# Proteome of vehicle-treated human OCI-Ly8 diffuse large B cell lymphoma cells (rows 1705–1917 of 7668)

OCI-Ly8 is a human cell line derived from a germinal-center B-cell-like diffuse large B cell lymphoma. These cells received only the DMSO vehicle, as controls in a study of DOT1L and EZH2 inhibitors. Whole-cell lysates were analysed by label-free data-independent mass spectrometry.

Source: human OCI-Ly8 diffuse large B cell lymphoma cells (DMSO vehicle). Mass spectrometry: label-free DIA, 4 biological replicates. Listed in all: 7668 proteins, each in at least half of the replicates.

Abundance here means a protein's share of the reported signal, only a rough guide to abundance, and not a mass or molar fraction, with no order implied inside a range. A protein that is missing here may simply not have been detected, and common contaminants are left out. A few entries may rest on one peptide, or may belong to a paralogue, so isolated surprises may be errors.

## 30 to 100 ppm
- ABI1 [Q8IZP0]
- ACAA1 [P09110]
- ACSL3 [O95573]
- AFG3L2 [Q9Y4W6]
- AK4 [P27144]
- AKAP17A [Q02040]
- AP1M1 [Q9BXS5]
- APBB1IP/RAPH1 [Q7Z5R6]
- APOL2 [Q9BQE5]
- ARFGAP2 [Q8N6H7]
- ARHGEF1 [Q92888]
- ARHGEF2 [Q92974]
- ATG3 [Q9NT62]
- ATP6V0A2 [Q9Y487]
- ATP6V1B2 [P21281]
- BAX [Q07812]
- BET1 [O15155]
- BLMH [Q13867]
- C11orf98 [E9PRG8]
- CASP3 [P42574]
- CCDC6 [Q16204]
- CD53 [P19397]
- CDC42BPB [Q9Y5S2]
- CDK4 [P11802]
- CEBPZ [Q03701]
- CHLSN [Q9BRJ6]
- CKAP4 [Q07065]
- CLDND1 [Q9NY35]
- CMSS1 [Q9BQ75]
- CNP [P09543]
- COMT [P21964]
- CORO1B [Q9BR76]
- CYB5A [P00167]
- CYP51A1 [Q16850]
- DCAKD [Q8WVC6]
- DCXR [Q7Z4W1]
- DDX10 [Q13206]
- DDX20 [Q9UHI6]
- DDX46 [Q7L014]
- DERA [Q9Y315]
- DHX30 [Q7L2E3]
- DIP2B [Q9P265]
- DNAJA3 [Q96EY1]
- DNAJC11 [Q9NVH1]
- DNM1L [O00429]
- DUS3L [Q96G46]
- ECHDC1 [Q9NTX5]
- EDC4 [Q6P2E9]
- EEPD1 [Q7L9B9]
- EFHD2 [Q96C19]
- ERH [P84090]
- ERO1A/ERO1B [Q96HE7]
- ESYT1 [Q9BSJ8]
- FAM114A2 [Q9NRY5]
- FIGNL1/VPS4B/VPS4A [Q6PIW4]
- FIP1L1 [Q6UN15]
- FKBP8 [Q14318]
- FTSJ3 [Q8IY81]
- FUBP3 [Q96I24]
- GABARAP [O95166]
- GCDH [Q92947]
- GIT2 [Q14161]
- GMPR2 [Q9P2T1]
- GNL3 [Q9BVP2]
- GPALPP1 [Q8IXQ4]
- GPX4 [P36969]
- GTF2B [Q00403]
- GTF2H2/GTF2H2C [Q13888]
- GTSE1 [Q9NYZ3]
- H1-4 [P10412]
- HACD3 [Q9P035]
- HCCS [P53701]
- HM13 [Q8TCT9]
- HSPA4L [O95757]
- IK [Q13123]
- IKBIP [Q70UQ0]
- ISOC1 [Q96CN7]
- ITSN2 [Q9NZM3]
- KANK2 [Q63ZY3]
- KIF2A [O00139]
- KLC1 [Q07866]
- KTN1 [Q86UP2]
- LITAF [Q99732]
- LSM7 [Q9UK45]
- MAD1L1 [Q9Y6D9]
- MAGED2 [Q9UNF1]
- MAGT1 [Q9H0U3]
- MAP2K2 [P36507]
- MBD3 [O95983]
- MBLAC2 [Q68D91]
- MCCC1 [Q96RQ3]
- MESD [Q14696]
- METTL5 [Q9NRN9]
- MGMT [P16455]
- MME [P08473]
- MRM3 [Q9HC36]
- MRPL1 [Q9BYD6]
- MRPL22 [Q9NWU5]
- MRPL27 [Q9P0M9]
- MRPL47 [Q9HD33]
- MRPS11 [P82912]
- MRPS15 [P82914]
- MRPS5 [P82675]
- MT-CO3 [P00414]
- NCAPD2 [Q15021]
- NCAPG2 [Q86XI2]
- NCAPH [Q15003]
- NCDN [Q9UBB6]
- NDUFA6 [P56556]
- NDUFB3 [O43676]
- NDUFB5 [O43674]
- NIPSNAP2/NIPSNAP1 [O75323]
- NIPSNAP3A [Q9UFN0]
- NOP10 [Q9NPE3]
- NOP53 [Q9NZM5]
- NOSIP [Q9Y314]
- NSDHL [Q15738]
- NT5C3A [Q9H0P0]
- NT5DC1 [Q5TFE4]
- NUDCD1 [Q96RS6]
- NUP153 [P49790]
- NUP35 [Q8NFH5]
- NUP37 [Q8NFH4]
- NXF1 [Q9UBU9]
- OCIAD1 [Q9NX40]
- OGA [O60502]
- Immunoglobulin alpha-2 heavy chain (P0DOX2)
- PACSIN2 [Q9UNF0]
- PAM16 [Q9Y3D7]
- PCYT2 [Q99447]
- PDCL3 [Q9H2J4]
- PDE12 [Q6L8Q7]
- PDHX [O00330]
- PDS5A [Q29RF7]
- PITHD1 [Q9GZP4]
- PITRM1 [Q5JRX3]
- PM20D2 [Q8IYS1]
- POLA2 [Q14181]
- POLR1B [Q9H9Y6]
- POLR1E [Q9GZS1]
- POLR2C [P19387]
- POP1 [Q99575]
- PPAN [Q9NQ55]
- PPP1R10 [Q96QC0]
- PPP1R18 [Q6NYC8]
- PRPS2 [P11908]
- PSMD10 [O75832]
- PSMF1 [Q92530]
- PTCD3 [Q96EY7]
- PTDSS1 [P48651]
- PUM1/PUM2 [Q14671]
- QKI [Q96PU8]
- QRICH1 [Q2TAL8]
- RAB18 [Q9NP72]
- RAD21/RAD21L1 [O60216]
- RAP1GDS1 [P52306]
- RAP2B/RAP2C/RAP2A [P61225]
- RAVER1 [Q8IY67]
- RBFOX2/RBFOX1 [O43251]
- RBM28 [Q9NW13]
- RBM6 [P78332]
- RFC3 [P40938]
- RFTN1 [Q14699]
- RNPEP [Q9H4A4]
- RRP9 [O43818]
- RTCA [O00442]
- S100A11 [P31949]
- SASH3 [O75995]
- SCAF11 [Q99590]
- SCAMP2 [O15127]
- SCD [O00767]
- SEC23A [Q15436]
- SERF2 [P84101]
- SLC25A19 [Q9HC21]
- SLC2A1 [P11166]
- SNRPC [P09234]
- SPATS2L [Q9NUQ6]
- SSR1 [P43307]
- STOM [P27105]
- STXBP2 [Q15833]
- SUGP2 [Q8IX01]
- TACO1 [Q9BSH4]
- TAPBP [O15533]
- TBC1D15 [Q8TC07]
- TBL3 [Q12788]
- THEM6 [Q8WUY1]
- THOC2 [Q8NI27]
- TMED7 [Q9Y3B3]
- TMEM192 [Q8IY95]
- TMEM97 [Q5BJF2]
- TMX3 [Q96JJ7]
- TNFAIP8 [O95379]
- TNPO3 [Q9Y5L0]
- TRAPPC3 [O43617]
- TRMT6 [Q9UJA5]
- TRMT61A [Q96FX7]
- TST [Q16762]
- TWF2 [Q6IBS0]
- UAP1 [Q16222]
- UBE2H [P62256]
- UBE2T [Q9NPD8]
- UBQLN4/UBQLN1 [Q9NRR5]
- UFC1 [Q9Y3C8]
- URB2 [Q14146]
- VASP [P50552]
- VPS4A [Q9UN37]
- WDHD1 [O75717]
- WDR5 [P61964]
- WIPF1 [O43516]
- ZAP70 [P43403]
- ZC3H11A [O75152]
- ZFR [Q96KR1]
- ZWINT [O95229]